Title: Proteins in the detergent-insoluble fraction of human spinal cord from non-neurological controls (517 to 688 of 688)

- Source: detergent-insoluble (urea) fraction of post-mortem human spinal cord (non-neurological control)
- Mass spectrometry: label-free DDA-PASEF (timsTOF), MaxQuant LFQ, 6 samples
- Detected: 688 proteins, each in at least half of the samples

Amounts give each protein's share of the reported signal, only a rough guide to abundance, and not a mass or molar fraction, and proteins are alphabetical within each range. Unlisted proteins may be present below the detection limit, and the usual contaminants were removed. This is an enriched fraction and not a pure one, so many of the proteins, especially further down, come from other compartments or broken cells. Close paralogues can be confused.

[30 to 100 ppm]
- Medium-chain specific acyl-CoA dehydrogenase, mitochondrial (ACADM) [P11310] [usual location: mitochondrion]
- Long-chain-fatty-acid--CoA ligase ACSBG1 (ACSBG1) [Q96GR2] [usual location: cytoplasm and cytoplasmic vesicle]
- Long-chain-fatty-acid--CoA ligase 6 (ACSL6) [Q9UKU0] [usual location: mitochondrion and peroxisome]
- Actin-related protein 3 (ACTR3) [P61158] [usual location: cytoplasm and cytoskeleton]
- Agrin (AGRN) [O00468] [usual location: secreted and extracellular space]
- Activator of 90 kDa heat shock protein ATPase homolog 1 (AHSA1) [O95433] [usual location: cytoplasm and cytosol]
- Aldo-keto reductase family 1 member B1 (AKR1B1) [P15121] [usual location: cytoplasm]
- Succinate-semialdehyde dehydrogenase, mitochondrial (ALDH5A1) [P51649] [usual location: mitochondrion]
- Ankyrin-3 (ANK3) [Q12955] [usual location: cytoplasm and cytoskeleton]
- AP-2 complex subunit alpha-2 (AP2A2) [O94973] [usual location: cell membrane and membrane]
- AP-2 complex subunit beta (AP2B1) [P63010] [usual location: cell membrane and membrane]
- ADP-ribosylation factor 1 (ARF1/ARF3) [P84077] [usual location: Golgi and synapse]
- ADP-ribosylation factor-like protein 2 (ARL2) [P36404] [usual location: mitochondrion and cytoplasm]
- Actin-related protein 2/3 complex subunit 2 (ARPC2) [O15144] [usual location: cytoplasm and cytoskeleton]
- Ubiquitin-like-conjugating enzyme ATG3 (ATG3) [Q9NT62] [usual location: cytoplasm]
- Sodium/potassium-transporting ATPase subunit beta-2 (ATP1B2) [P14415] [usual location: cell membrane]
- Plasma membrane calcium-transporting ATPase 1 (ATP2B1) [P20020] [usual location: cell membrane and basolateral cell membrane]
- ATP synthase F(0) complex subunit f, mitochondrial (ATP5MF) [P56134] [usual location: mitochondrion]
- Brevican core protein (BCAN) [Q96GW7] [usual location: secreted and extracellular space]
- Breast carcinoma-amplified sequence 1 (BCAS1) [O75363] [usual location: cytoplasm]
- Basigin (BSG) [P35613] [usual location: melanosome and cell membrane]
- Complement C3 (C3) [P01024] [usual location: secreted and cell surface]
- Calpain-2 catalytic subunit (CAPN2) [P17655] [usual location: cytoplasm and cell membrane]
- Calcyphosin (CAPS) [Q13938] [usual location: cytoplasm]
- F-actin-capping protein subunit alpha-1 (CAPZA1) [P52907] [usual location: cytoplasm and cytoskeleton]
- Catalase (CAT) [P04040] [usual location: peroxisome]
- T-complex protein 1 subunit epsilon (CCT5) [P48643] [usual location: cytoplasm and cytoskeleton]
- Claudin-11 (CLDN11) [O75508] [usual location: cell junction and tight junction]
- Bifunctional coenzyme A synthase (COASY) [Q13057] [usual location: cytoplasm and mitochondrion]
- Collagen alpha-1(XIV) chain (COL14A1) [Q05707] [usual location: secreted and extracellular space]
- Catechol O-methyltransferase (COMT) [P21964] [usual location: cytoplasm and cell membrane]
- Coatomer subunit alpha (COPA) [P53621] [usual location: cytoplasm and Golgi]
- Carnitine O-palmitoyltransferase 2, mitochondrial (CPT2) [P23786] [usual location: mitochondrion]
- Ketimine reductase mu-crystallin (CRYM) [Q14894] [usual location: cytoplasm]
- Quinone oxidoreductase (CRYZ) [Q08257] [usual location: cytoplasm]
- Exportin-2 (CSE1L) [P55060] [usual location: cytoplasm and nucleus]
- Catenin alpha-3 (CTNNA3) [Q9UI47] [usual location: cytoplasm and cytoskeleton]
- Cytochrome c1, heme protein, mitochondrial (CYC1) [P08574] [usual location: mitochondrion]
- Drebrin-like protein (DBNL) [Q9UJU6] [usual location: cytoplasm and cytoskeleton]
- Serine/threonine-protein kinase DCLK2 (DCLK2) [Q8N568] [usual location: cytoplasm and cytoskeleton]
- Dynactin subunit 4 (DCTN4) [Q9UJW0] [usual location: cytoplasm and cytoskeleton]
- ATP-dependent RNA helicase DDX1 (DDX1) [Q92499] [usual location: nucleus and cytoplasm]
- Probable ATP-dependent RNA helicase DDX17 (DDX17) [Q92841] [usual location: nucleus and nucleolus]
- ATP-dependent RNA helicase A (DHX9) [Q08211] [usual location: nucleus and nucleoplasm]
- Auxilin (DNAJC6) [O75061] [usual location: cytoplasmic vesicle and clathrin-coated vesicle]
- Dystonin (DST) [Q03001] [usual location: cytoplasm and cytoskeleton]
- Cytoplasmic dynein 1 intermediate chain 2 (DYNC1I2) [Q13409] [usual location: cytoplasm and cytoskeleton]
- Dynein light chain 1, cytoplasmic (DYNLL1) [P63167] [usual location: cytoplasm and cytoskeleton]
- Elongation factor 1-alpha 2 (EEF1A2) [Q05639] [usual location: endoplasmic reticulum]
- EH domain-containing protein 1 (EHD1) [Q9H4M9] [usual location: recycling endosome membrane and early endosome membrane]
- Eukaryotic initiation factor 4A-I (EIF4A1) [P60842] [usual location: cytoplasm and perinuclear region]
- Ezrin (EZR) [P15311] [usual location: apical cell membrane and cell projection]
- FERM, ARHGEF and pleckstrin domain-containing protein 1 (FARP1) [Q9Y4F1] [usual location: cell membrane and synapse]
- Fumarate hydratase, mitochondrial (FH) [P07954] [usual location: mitochondrion and cytoplasm]
- FSD1-like protein (FSD1L) [Q9BXM9]
- Glucose-6-phosphate 1-dehydrogenase (G6PD) [P11413] [usual location: cytoplasm and cytosol]
- Neutral alpha-glucosidase AB (GANAB) [Q14697] [usual location: endoplasmic reticulum and Golgi]
- Glycine--tRNA ligase (GARS1) [P41250] [usual location: cytoplasm and cell projection]
- Glutaryl-CoA dehydrogenase, mitochondrial (GCDH) [Q92947] [usual location: mitochondrion]
- ATPase GET3 (GET3) [O43681] [usual location: cytoplasm and endoplasmic reticulum]
- Guanine nucleotide-binding protein subunit alpha-11 (GNA11) [P29992] [usual location: cell membrane and cytoplasm]
- Glyoxylate reductase/hydroxypyruvate reductase (GRHPR) [Q9UBQ7]
- Glutathione reductase, mitochondrial (GSR) [P00390] [usual location: mitochondrion and cytoplasm]
- Histone H1.5 (H1-5) [P16401] [usual location: nucleus and chromosome]
- Hyaluronan and proteoglycan link protein 1 (HAPLN1) [P10915] [usual location: secreted and extracellular space]
- Haloacid dehalogenase-like hydrolase domain-containing protein 2 (HDHD2) [Q9H0R4]
- Vigilin (HDLBP) [Q00341] [usual location: cytoplasm and nucleus]
- Heme-binding protein 1 (HEBP1) [Q9NRV9] [usual location: cytoplasm]
- Adenosine 5'-monophosphoramidase HINT3 (HINT3) [Q9NQE9] [usual location: cytoplasm and nucleus]
- Heme oxygenase 2 (HMOX2) [P30519] [usual location: microsome membrane and endoplasmic reticulum]
- Heterogeneous nuclear ribonucleoprotein A0 (HNRNPA0) [Q13151] [usual location: nucleus]
- Heterogeneous nuclear ribonucleoprotein H2 (HNRNPH2) [P55795] [usual location: nucleus and nucleoplasm]
- Putative heat shock protein HSP 90-beta 2 (HSP90AB2P) [Q58FF8] [usual location: cytoplasm]
- Inositol monophosphatase 1 (IMPA1) [P29218] [usual location: cytoplasm]
- Kinesin-like protein KIF1A (KIF1A) [Q12756] [usual location: cytoplasm and cytoskeleton]
- Kinesin-like protein KIF2A (KIF2A) [O00139] [usual location: cytoplasm and cytoskeleton]
- Kinesin light chain 1 (KLC1) [Q07866] [usual location: cell projection and growth cone]
- Importin subunit alpha-7 (KPNA6) [O60684]
- Leucine--tRNA ligase, mitochondrial (LARS2) [Q15031] [usual location: mitochondrion]
- Lysophospholipase-like protein 1 (LYPLAL1) [Q5VWZ2] [usual location: cytoplasm and cytosol]
- Misshapen-like kinase 1 (MINK1) [Q8N4C8] [usual location: cytoplasm and postsynaptic density]
- 55 kDa erythrocyte membrane protein (MPP1) [Q00013] [usual location: cell membrane and cell projection]
- Myotubularin-related protein 10 (MTMR10) [Q9NXD2]
- Myosin regulatory light chain 12A (MYL12A/MYL12B) [P19105]
- Unconventional myosin-Ic (MYO1C) [O00159] [usual location: cytoplasm and nucleus]
- Gamma-soluble NSF attachment protein (NAPG) [Q99747] [usual location: membrane and Golgi]
- Neurochondrin (NCDN) [Q9UBB6] [usual location: cytoplasm and cytosol]
- Protein NDRG1 (NDRG1) [Q92597] [usual location: cytoplasm and cytosol]
- Cysteine desulfurase (NFS1) [Q9Y697] [usual location: mitochondrion and cytoplasm]
- E3 ubiquitin-protein ligase NHLRC1 (NHLRC1) [Q6VVB1] [usual location: endoplasmic reticulum and nucleus]
- NmrA-like family domain-containing protein 1 (NMRAL1) [Q9HBL8] [usual location: cytoplasm and perinuclear region]
- Neuronal cell adhesion molecule (NRCAM) [Q92823] [usual location: cell membrane and cell projection]
- 5'-nucleotidase (NT5E) [P21589] [usual location: cell membrane]
- Obg-like ATPase 1 (OLA1) [Q9NTK5] [usual location: cytoplasm and nucleus]
- Serine/threonine-protein kinase OSR1 (OXSR1) [O95747] [usual location: cytoplasm]
- Phytanoyl-CoA hydroxylase-interacting protein-like (PHYHIPL) [Q96FC7]
- Phosphatidylinositol 5-phosphate 4-kinase type-2 beta (PIP4K2B) [P78356] [usual location: endoplasmic reticulum and cell membrane]
- Protein phosphatase 3 catalytic subunit alpha (PPP3CA) [Q08209] [usual location: cytoplasm and cell membrane]
- cAMP-dependent protein kinase type I-alpha regulatory subunit (PRKAR1A) [P10644] [usual location: cell membrane]
- cAMP-dependent protein kinase type II-beta regulatory subunit (PRKAR2B) [P31323] [usual location: cytoplasm and cell membrane]
- Major prion protein (PRNP) [P04156] [usual location: cell membrane and Golgi]
- Ribose-phosphate pyrophosphokinase 1 (PRPS1) [P60891]
- Proteasome subunit alpha type-5 (PSMA5) [P28066] [usual location: cytoplasm and nucleus]
- Proteasome subunit alpha type-6 (PSMA6) [P60900] [usual location: cytoplasm and nucleus]
- Proteasome subunit alpha type-7 (PSMA7/PSMA8) [O14818] [usual location: cytoplasm and nucleus]
- 26S proteasome non-ATPase regulatory subunit 2 (PSMD2) [Q13200]
- 26S proteasome non-ATPase regulatory subunit 3 (PSMD3) [O43242]
- Polypyrimidine tract-binding protein 1 (PTBP1) [P26599] [usual location: nucleus]
- Receptor-type tyrosine-protein phosphatase zeta (PTPRZ1) [P23471] [usual location: cell membrane and secreted]
- Ras-related protein Rab-1A (RAB1A) [P62820] [usual location: Golgi and endoplasmic reticulum]
- Ras-related protein Rab-23 (RAB23) [Q9ULC3] [usual location: cell membrane and cytoplasm]
- Ras-related protein Rab-31 (RAB31) [Q13636] [usual location: Golgi and early endosome]
- Ras-related protein Rab-5A (RAB5A) [P20339] [usual location: cell membrane and early endosome membrane]
- Ras-related protein Rab-5B (RAB5B) [P61020] [usual location: cell membrane and early endosome membrane]
- Small ribosomal subunit protein RACK1 (RACK1) [P63244] [usual location: cell membrane and cytoplasm]
- Retinol dehydrogenase 11 (RDH11) [Q8TC12] [usual location: endoplasmic reticulum]
- Large ribosomal subunit protein uL15 (RPL27A) [P46776] [usual location: cytoplasm]
- Large ribosomal subunit protein eL6 (RPL6) [Q02878] [usual location: cytoplasm and cytosol]
- Large ribosomal subunit protein uL2 (RPL8) [P62917] [usual location: cytoplasm]
- Small ribosomal subunit protein uS9 (RPS16) [P62249] [usual location: cytoplasm and nucleus]
- Small ribosomal subunit protein uS3 (RPS3) [P23396] [usual location: cytoplasm and nucleus]
- Small ribosomal subunit protein eS6 (RPS6) [P62753] [usual location: cytoplasm and nucleus]
- Ras-related protein R-Ras (RRAS) [P10301] [usual location: cell membrane]
- Phosphatidylinositol-3-phosphatase SAC1 (SACM1L) [Q9NTJ5] [usual location: endoplasmic reticulum and Golgi]
- Deoxynucleoside triphosphate triphosphohydrolase SAMHD1 (SAMHD1) [Q9Y3Z3] [usual location: nucleus and chromosome]
- Sterol carrier protein 2 (SCP2) [P22307] [usual location: peroxisome and cytoplasm]
- Septin-11 (SEPTIN11) [Q9NVA2] [usual location: cytoplasm and cytoskeleton]
- Adapter SH3BGRL (SH3BGRL) [O75368] [usual location: cytoplasm and cytosol]
- Serine hydroxymethyltransferase, mitochondrial (SHMT2) [P34897] [usual location: mitochondrion and cytoplasm]
- Shootin-1 (SHTN1) [A0MZ66] [usual location: perikaryon and cell projection]
- Solute carrier family 12 member 2 (SLC12A2) [P55011] [usual location: basolateral cell membrane]
- Excitatory amino acid transporter 1 (SLC1A3) [P43003] [usual location: cell membrane]
- Electrogenic aspartate/glutamate antiporter SLC25A13, mitochondrial (SLC25A13) [Q9UJS0] [usual location: mitochondrion]
- Amino acid transporter heavy chain SLC3A2 (SLC3A2) [P08195] [usual location: apical cell membrane and cell membrane]
- Electrogenic sodium bicarbonate cotransporter 1 (SLC4A4) [Q9Y6R1] [usual location: basolateral cell membrane and cell membrane]
- Synaptosomal-associated protein 25 (SNAP25) [P60880] [usual location: cytoplasm and perinuclear region]
- Clathrin coat assembly protein AP180 (SNAP91) [O60641] [usual location: cell membrane and membrane]
- Alpha-synuclein (SNCA) [P37840] [usual location: cytoplasm and membrane]
- Staphylococcal nuclease domain-containing protein 1 (SND1) [Q7KZF4] [usual location: cytoplasm and nucleus]
- Small nuclear ribonucleoprotein Sm D3 (SNRPD3) [P62318] [usual location: cytoplasm and cytosol]
- Alpha-1-syntrophin (SNTA1) [Q13424] [usual location: cell membrane and sarcolemma]
- Signal transducer and activator of transcription 1-alpha/beta (STAT1) [P42224] [usual location: cytoplasm and nucleus]
- Stathmin (STMN1/STMN2) [P16949] [usual location: cytoplasm and cytoskeleton]
- Syntaxin-binding protein 3 (STXBP3) [O00186] [usual location: cytoplasm and cytosol]
- Syntaxin-binding protein 6 (STXBP6) [Q8NFX7] [usual location: cytoplasm and membrane]
- Synapsin-2 (SYN2) [Q92777] [usual location: synapse]
- Transmembrane protein 106B (TMEM106B) [Q9NUM4] [usual location: late endosome membrane and lysosome]
- Tripeptidyl-peptidase 1 (TPP1) [O14773] [usual location: lysosome and melanosome]
- Tubulin polymerization-promoting protein (TPPP) [O94811] [usual location: Golgi and cytoplasm]
- Elongation factor Ts, mitochondrial (TSFM) [P43897] [usual location: mitochondrion]
- Tubulin--tyrosine ligase-like protein 12 (TTLL12) [Q14166] [usual location: cytoplasm and midbody]
- Thioredoxin reductase 2, mitochondrial (TXNRD2) [Q9NNW7] [usual location: mitochondrion]
- Cytochrome b-c1 complex subunit Rieske, mitochondrial (UQCRFS1) [P47985] [usual location: mitochondrion]
- Ubiquitin carboxyl-terminal hydrolase 14 (USP14) [P54578] [usual location: cytoplasm and cell membrane]
- Vinculin (VCL) [P18206] [usual location: cell membrane and cell junction]
- von Willebrand factor A domain-containing protein 1 (VWA1) [Q6PCB0] [usual location: secreted and extracellular space]
- Tryptophan--tRNA ligase, cytoplasmic (WARS1) [P23381] [usual location: cytoplasm]

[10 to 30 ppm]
- BRO1 domain-containing protein BROX (BROX) [Q5VW32] [usual location: nucleus]
- Calcium-dependent secretion activator 1 (CADPS) [Q9ULU8] [usual location: synapse and cytoplasmic vesicle]
- Cell division control protein 42 homolog (CDC42) [P60953] [usual location: cell membrane and cytoplasm]
- Enolase-phosphatase E1 (ENOPH1) [Q9UHY7] [usual location: cytoplasm and nucleus]
- Epoxide hydrolase 1 (EPHX1) [P07099] [usual location: microsome membrane and endoplasmic reticulum]
- Ermin (ERMN) [Q8TAM6] [usual location: cytoplasm and cytoskeleton]
- Electron transfer flavoprotein subunit alpha, mitochondrial (ETFA) [P13804] [usual location: mitochondrion]
- Glucosamine-6-phosphate deaminase 1 (GNPDA1/GNPDA2) [P46926] [usual location: cytoplasm]
- Importin-5 (IPO5) [O00410] [usual location: cytoplasm and nucleus]
- Kinesin heavy chain isoform 5A (KIF5A) [Q12840] [usual location: cytoplasm and perinuclear region]
- Mannose-6-phosphate isomerase (MPI) [P34949] [usual location: cytoplasm]
- 6-phosphogluconolactonase (PGLS) [O95336] [usual location: cytoplasm]
- Synaptojanin-1 (SYNJ1) [O43426] [usual location: cytoplasm and perinuclear region]
- Ubiquitin-like modifier-activating enzyme 6 (UBA6) [A0AVT1]
- Vacuolar protein sorting-associated protein 16 homolog (VPS16) [Q9H269] [usual location: late endosome membrane and lysosome]